Protein abundance in whole-cell lysates of wild-type Saccharomyces cerevisiae (rows 1–312 of 2502)

Wild-type baker's yeast was grown in liquid culture to exponential phase, broken open with glass beads in a detergent buffer, and the total soluble lysate was analysed by label-free mass spectrometry. These cells serve as the reference in a study of Nsp1, an FG-repeat nucleoporin of the nuclear pore complex that also occurs in the cytosol. There it joins other FG-nucleoporins and the transport receptor Kap95 in a condensate that disappears as cells age.

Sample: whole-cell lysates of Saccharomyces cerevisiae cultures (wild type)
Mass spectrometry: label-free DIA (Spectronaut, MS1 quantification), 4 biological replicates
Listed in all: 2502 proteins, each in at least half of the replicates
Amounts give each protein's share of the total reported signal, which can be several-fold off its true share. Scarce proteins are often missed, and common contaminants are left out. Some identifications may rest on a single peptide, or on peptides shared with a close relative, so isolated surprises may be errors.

| rank | gene | share (ppm) | seen in |
| --- | --- | --- | --- |
| 1 | TEF1 | 54000 | 4/4 |
| 2 | CDC19 | 29000 | 4/4 |
| 3 | ENO1 | 25000 | 4/4 |
| 4 | ADH1 | 23000 | 4/4 |
| 5 | TPS1 | 20000 | 4/4 |
| 6 | PDC1 | 19000 | 4/4 |
| 7 | SSB2 | 17000 | 4/4 |
| 8 | SSA2 | 17000 | 4/4 |
| 9 | PGK1 | 16000 | 4/4 |
| 10 | TDH1 | 16000 | 4/4 |
| 11 | GPM1 | 9500 | 4/4 |
| 12 | YEF3 | 9500 | 4/4 |
| 13 | MIS1 | 9200 | 4/4 |
| 14 | HSC82 | 9000 | 4/4 |
| 15 | RPS4A/RPS4B | 8600 | 4/4 |
| 16 | TDH3 | 8300 | 4/4 |
| 17 | EFT1 | 7400 | 4/4 |
| 18 | RPL8A | 6600 | 4/4 |
| 19 | TDH2 | 6600 | 4/4 |
| 20 | RPL6A | 6500 | 4/4 |
| 21 | RPL19A/RPL19B | 6400 | 4/4 |
| 22 | FBA1 | 6100 | 4/4 |
| 23 | PMA1 | 6000 | 4/4 |
| 24 | ALD6 | 6000 | 4/4 |
| 25 | RPL21B | 5900 | 4/4 |
| 26 | RPS11A/RPS11B | 5800 | 4/4 |
| 27 | RPS1A | 5600 | 4/4 |
| 28 | ACT1 | 5500 | 4/4 |
| 29 | PGI1 | 5400 | 4/4 |
| 30 | TIF1 | 5300 | 4/4 |
| 31 | RPL27A/RPL27B | 5300 | 4/4 |
| 32 | RPS18A/RPS18B | 5100 | 4/4 |
| 33 | RPL2A/RPL2B | 5000 | 4/4 |
| 34 | TPI1 | 4700 | 4/4 |
| 35 | RPL16B | 4600 | 4/4 |
| 36 | RPS8A/RPS8B | 4600 | 4/4 |
| 37 | RPS16A/RPS16B | 4600 | 4/4 |
| 38 | RPL7A | 4600 | 4/4 |
| 39 | AHP1 | 4600 | 4/4 |
| 40 | RPS9B | 4500 | 4/4 |
| 41 | RPL13B | 4500 | 4/4 |
| 42 | RPL3 | 4400 | 4/4 |
| 43 | TEF4 | 4200 | 4/4 |
| 44 | RPL20A/RPL20B | 4100 | 4/4 |
| 45 | ENO2 | 3900 | 4/4 |
| 46 | RPL4A | 3800 | 4/4 |
| 47 | RPL11A/RPL11B | 3800 | 4/4 |
| 48 | RPS3 | 3700 | 4/4 |
| 49 | SSE1 | 3700 | 4/4 |
| 50 | RPL18A/RPL18B | 3700 | 4/4 |
| 51 | RPS19A/RPS19B | 3600 | 4/4 |
| 52 | RPS14A | 3500 | 4/4 |
| 53 | RPL26B | 3400 | 4/4 |
| 54 | RPS24A/RPS24B | 3200 | 4/4 |
| 55 | TKL1 | 3100 | 4/4 |
| 56 | RPS6A/RPS6B | 3100 | 4/4 |
| 57 | RPL14B | 3100 | 4/4 |
| 58 | RPS31 | 3000 | 4/4 |
| 59 | RPL15A | 3000 | 4/4 |
| 60 | RPL5 | 2800 | 4/4 |
| 61 | PFK1 | 2800 | 4/4 |
| 62 | RPS1B | 2700 | 4/4 |
| 63 | IPP1 | 2700 | 4/4 |
| 64 | ASC1 | 2700 | 4/4 |
| 65 | PSA1 | 2600 | 4/4 |
| 66 | DPS1 | 2600 | 4/4 |
| 67 | RPS13 | 2600 | 4/4 |
| 68 | RPL10 | 2500 | 4/4 |
| 69 | GSP1 | 2500 | 4/4 |
| 70 | HSP60 | 2500 | 4/4 |
| 71 | SSZ1 | 2500 | 4/4 |
| 72 | RPL35A/RPL35B | 2500 | 4/4 |
| 73 | RPS15 | 2400 | 4/4 |
| 74 | GLT1 | 2400 | 4/4 |
| 75 | RPL33A | 2400 | 4/4 |
| 76 | RPP0 | 2400 | 4/4 |
| 77 | PFK2 | 2300 | 4/4 |
| 78 | RPS7B | 2300 | 4/4 |
| 79 | SHM2 | 2300 | 4/4 |
| 80 | RPL28 | 2300 | 4/4 |
| 81 | GLN1 | 2300 | 4/4 |
| 82 | RPL34B/RPL34A | 2300 | 4/4 |
| 83 | RPL1A/RPL1B | 2200 | 4/4 |
| 84 | RPL12A/RPL12B | 2200 | 4/4 |
| 85 | RPL25 | 2200 | 4/4 |
| 86 | RPS17A/RPS17B | 2100 | 4/4 |
| 87 | GUS1 | 2100 | 4/4 |
| 88 | SAH1 | 2100 | 4/4 |
| 89 | VPS30 | 2100 | 4/4 |
| 90 | VMA2 | 2100 | 4/4 |
| 91 | RPS5 | 2100 | 4/4 |
| 92 | CBF5 | 2100 | 4/4 |
| 93 | RPS9A | 2000 | 4/4 |
| 94 | RPL36A | 2000 | 4/4 |
| 95 | PAB1 | 2000 | 4/4 |
| 96 | CYS4 | 2000 | 4/4 |
| 97 | RPL23A/RPL23B | 1900 | 4/4 |
| 98 | RPS20 | 1900 | 4/4 |
| 99 | RPS0A | 1900 | 4/4 |
| 100 | TSA1 | 1800 | 4/4 |
| 101 | RPS12 | 1800 | 4/4 |
| 102 | SSC1 | 1800 | 4/4 |
| 103 | RPL32 | 1800 | 4/4 |
| 104 | GND1 | 1800 | 4/4 |
| 105 | RPL42A/RPL42B | 1800 | 4/4 |
| 106 | THS1 | 1800 | 4/4 |
| 107 | MET6 | 1800 | 4/4 |
| 108 | RPS2 | 1800 | 4/4 |
| 109 | FAS1 | 1700 | 4/4 |
| 110 | RPS28B/RPS28A | 1700 | 4/4 |
| 111 | GPP1 | 1700 | 4/4 |
| 112 | HXK2 | 1700 | 4/4 |
| 113 | TMA19 | 1700 | 4/4 |
| 114 | SSA1 | 1600 | 4/4 |
| 115 | ILV3 | 1600 | 4/4 |
| 116 | RSM19 | 1600 | 3/4 |
| 117 | OLA1 | 1600 | 4/4 |
| 118 | RPL9A | 1500 | 4/4 |
| 119 | YDR341C | 1500 | 4/4 |
| 120 | STM1 | 1500 | 4/4 |
| 121 | VMA1 | 1500 | 4/4 |
| 122 | SAM1 | 1500 | 4/4 |
| 123 | RPL6B | 1500 | 4/4 |
| 124 | ILV5 | 1500 | 4/4 |
| 125 | KRS1 | 1500 | 4/4 |
| 126 | GDH3 | 1500 | 4/4 |
| 127 | YOP1 | 1500 | 4/4 |
| 128 | GUA1 | 1400 | 4/4 |
| 129 | RTN1 | 1400 | 4/4 |
| 130 | SSB1 | 1400 | 4/4 |
| 131 | URA2 | 1400 | 4/4 |
| 132 | OYE2 | 1400 | 4/4 |
| 133 | RPL17B | 1400 | 4/4 |
| 134 | ACO1 | 1400 | 4/4 |
| 135 | CDC60 | 1300 | 4/4 |
| 136 | POR1 | 1300 | 4/4 |
| 137 | KAR2 | 1300 | 4/4 |
| 138 | RNR4 | 1300 | 4/4 |
| 139 | LEU1 | 1300 | 4/4 |
| 140 | ELO1 | 1300 | 4/4 |
| 141 | ILV2 | 1300 | 4/4 |
| 142 | RPS27A/RPS27B | 1300 | 4/4 |
| 143 | GRS1 | 1300 | 4/4 |
| 144 | DUG1 | 1300 | 4/4 |
| 145 | RPL31B | 1300 | 4/4 |
| 146 | ERG13 | 1300 | 4/4 |
| 147 | BAT2 | 1300 | 4/4 |
| 148 | HXK1 | 1200 | 4/4 |
| 149 | ALA1 | 1200 | 4/4 |
| 150 | RPS25B/RPS25A | 1200 | 4/4 |
| 151 | SUB2 | 1200 | 4/4 |
| 152 | ERG10 | 1200 | 4/4 |
| 153 | ATP2 | 1200 | 4/4 |
| 154 | VAS1 | 1200 | 4/4 |
| 155 | PIL1 | 1200 | 4/4 |
| 156 | CDC48 | 1100 | 4/4 |
| 157 | PET9 | 1100 | 4/4 |
| 158 | PRT1 | 1100 | 4/4 |
| 159 | TYS1 | 1100 | 4/4 |
| 160 | RNR1 | 1100 | 4/4 |
| 161 | GCD11 | 1100 | 4/4 |
| 162 | LTV1 | 1100 | 4/4 |
| 163 | HHF1 | 1100 | 4/4 |
| 164 | THR4 | 1100 | 4/4 |
| 165 | FAS2 | 1100 | 4/4 |
| 166 | RPS10B/RPS10A | 1100 | 4/4 |
| 167 | YHR020W | 1000 | 4/4 |
| 168 | ADE17 | 1000 | 4/4 |
| 169 | RPL43A/RPL43B | 1000 | 4/4 |
| 170 | DED81 | 1000 | 4/4 |
| 171 | RPL16A | 1000 | 4/4 |
| 172 | ADE57 | 1000 | 4/4 |
| 173 | HSP104 | 1000 | 4/4 |
| 174 | ASN1 | 1000 | 4/4 |
| 175 | ILS1 | 1000 | 4/4 |
| 176 | NDE1 | 990 | 4/4 |
| 177 | OPY1 | 990 | 4/4 |
| 178 | SPE3 | 960 | 4/4 |
| 179 | TIF5 | 960 | 4/4 |
| 180 | STI1 | 950 | 4/4 |
| 181 | ATP1 | 950 | 4/4 |
| 182 | ARC1 | 950 | 4/4 |
| 183 | RPL30 | 950 | 4/4 |
| 184 | HOM6 | 950 | 4/4 |
| 185 | FRS1 | 940 | 4/4 |
| 186 | EGD2 | 940 | 4/4 |
| 187 | HTB1/HTB2 | 930 | 4/4 |
| 188 | CAM1 | 930 | 4/4 |
| 189 | TDA10 | 930 | 4/4 |
| 190 | PDA1 | 920 | 4/4 |
| 191 | RPS22A/RPS22B | 920 | 4/4 |
| 192 | GDH1 | 920 | 4/4 |
| 193 | HAS1 | 910 | 4/4 |
| 194 | RPL17A | 910 | 4/4 |
| 195 | BMH1 | 910 | 4/4 |
| 196 | ACC1 | 900 | 4/4 |
| 197 | SES1 | 900 | 4/4 |
| 198 | RPP2A | 890 | 4/4 |
| 199 | HIS1 | 890 | 4/4 |
| 200 | EFB1 | 880 | 4/4 |
| 201 | SCP160 | 870 | 4/4 |
| 202 | ARF2 | 870 | 4/4 |
| 203 | BFR1 | 860 | 4/4 |
| 204 | ADE13 | 860 | 4/4 |
| 205 | NOG1 | 850 | 4/4 |
| 206 | YHB1 | 850 | 4/4 |
| 207 | CYS3 | 850 | 4/4 |
| 208 | ADE6 | 850 | 4/4 |
| 209 | IMD3 | 850 | 4/4 |
| 210 | TRP5 | 840 | 4/4 |
| 211 | VMA4 | 830 | 4/4 |
| 212 | PHO84 | 830 | 4/4 |
| 213 | VTC4 | 820 | 4/4 |
| 214 | PMT2 | 820 | 4/4 |
| 215 | RPS21A | 810 | 4/4 |
| 216 | RPL24A | 810 | 4/4 |
| 217 | ZUO1 | 810 | 4/4 |
| 218 | TAL1 | 810 | 4/4 |
| 219 | ADH3 | 810 | 4/4 |
| 220 | FRS2 | 800 | 4/4 |
| 221 | CPR6 | 800 | 4/4 |
| 222 | DED1 | 800 | 4/4 |
| 223 | HOM2 | 790 | 4/4 |
| 224 | NIP1 | 790 | 4/4 |
| 225 | RPL14A | 780 | 4/4 |
| 226 | TIF4631 | 770 | 4/4 |
| 227 | MET17 | 770 | 4/4 |
| 228 | NIC96 | 770 | 4/4 |
| 229 | GLN4 | 770 | 4/4 |
| 230 | RNR2 | 760 | 4/4 |
| 231 | BDH1 | 750 | 4/4 |
| 232 | UBA1 | 740 | 4/4 |
| 233 | ADE3 | 740 | 4/4 |
| 234 | WTM1 | 730 | 4/4 |
| 235 | RPL26A | 730 | 4/4 |
| 236 | LPD1 | 730 | 4/4 |
| 237 | ICL1 | 720 | 4/4 |
| 238 | VTC3 | 720 | 4/4 |
| 239 | BAT1 | 720 | 4/4 |
| 240 | SCS2 | 720 | 4/4 |
| 241 | DAK1 | 720 | 4/4 |
| 242 | RPL22A | 720 | 4/4 |
| 243 | HXT2 | 710 | 4/4 |
| 244 | SEC53 | 710 | 4/4 |
| 245 | HIS4 | 710 | 4/4 |
| 246 | VTC1 | 710 | 4/4 |
| 247 | RPL38 | 700 | 4/4 |
| 248 | ACS2 | 700 | 4/4 |
| 249 | PUB1 | 700 | 4/4 |
| 250 | VPH1 | 690 | 4/4 |
| 251 | CCT3 | 690 | 4/4 |
| 252 | UGP1 | 680 | 4/4 |
| 253 | SEC14 | 680 | 4/4 |
| 254 | ARO8 | 670 | 4/4 |
| 255 | URA1 | 670 | 4/4 |
| 256 | HSP82 | 670 | 4/4 |
| 257 | SAC6 | 670 | 4/4 |
| 258 | SBP1 | 660 | 4/4 |
| 259 | LYS20 | 660 | 4/4 |
| 260 | HTA1/HTA2 | 660 | 4/4 |
| 261 | RPL8B | 660 | 4/4 |
| 262 | TUB2 | 660 | 4/4 |
| 263 | MES1 | 650 | 4/4 |
| 264 | DBP2 | 640 | 4/4 |
| 265 | RPL4B | 640 | 4/4 |
| 266 | LSP1 | 640 | 4/4 |
| 267 | RPT2 | 640 | 4/4 |
| 268 | MYO5 | 640 | 4/4 |
| 269 | KAP123 | 630 | 4/4 |
| 270 | CCT5 | 630 | 4/4 |
| 271 | TOM40 | 630 | 4/4 |
| 272 | SHM1 | 620 | 4/4 |
| 273 | ARC18 | 620 | 4/4 |
| 274 | ERG20 | 610 | 4/4 |
| 275 | RPG1 | 610 | 4/4 |
| 276 | FUN12 | 610 | 4/4 |
| 277 | SSS1 | 610 | 4/4 |
| 278 | CLU1 | 600 | 4/4 |
| 279 | NOP58 | 600 | 4/4 |
| 280 | RPL7B | 600 | 4/4 |
| 281 | VPS1 | 600 | 4/4 |
| 282 | ABP1 | 600 | 4/4 |
| 283 | NOP56 | 590 | 4/4 |
| 284 | FCP1 | 590 | 4/4 |
| 285 | GET3 | 590 | 4/4 |
| 286 | LEU9 | 590 | 4/4 |
| 287 | THR1 | 590 | 4/4 |
| 288 | AAT2 | 590 | 4/4 |
| 289 | TY1B-PR1 | 580 | 4/4 |
| 290 | ADE12 | 580 | 4/4 |
| 291 | APE3 | 580 | 4/4 |
| 292 | TRP3 | 580 | 4/4 |
| 293 | NEW1 | 570 | 4/4 |
| 294 | PRO2 | 570 | 4/4 |
| 295 | RPN1 | 570 | 4/4 |
| 296 | VMA5 | 560 | 4/4 |
| 297 | NSR1 | 560 | 4/4 |
| 298 | TIF34 | 560 | 4/4 |
| 299 | ARF1 | 550 | 4/4 |
| 300 | CIT1 | 550 | 4/4 |
| 301 | IMD4 | 550 | 4/4 |
| 302 | SEC13 | 540 | 4/4 |
| 303 | AIP1 | 540 | 4/4 |
| 304 | SEC61 | 540 | 4/4 |
| 305 | AI1 | 540 | 4/4 |
| 306 | TIF3 | 540 | 4/4 |
| 307 | PDI1 | 540 | 4/4 |
| 308 | VMA13 | 540 | 4/4 |
| 309 | ALD5 | 540 | 4/4 |
| 310 | DYS1 | 530 | 4/4 |
| 311 | FKS1 | 530 | 4/4 |
| 312 | SUP45 | 530 | 4/4 |

Values are each protein's share of the total measured intensity, not absolute amounts. The most abundant proteins are what a glucose-fermenting yeast should contain: glycolytic and fermentative enzymes (pyruvate kinase, enolase, alcohol dehydrogenase, pyruvate decarboxylase, glyceraldehyde-3-phosphate dehydrogenase), translation elongation factors and many ribosomal proteins. The Hsp70 chaperones SSA2 and SSB2, the Hsp110 SSE1 and the Hsp90 HSC82 also rank high. Paralogs such as TDH1, TDH2 and TDH3 share many peptides, so how signal is divided among them is less certain than their combined level.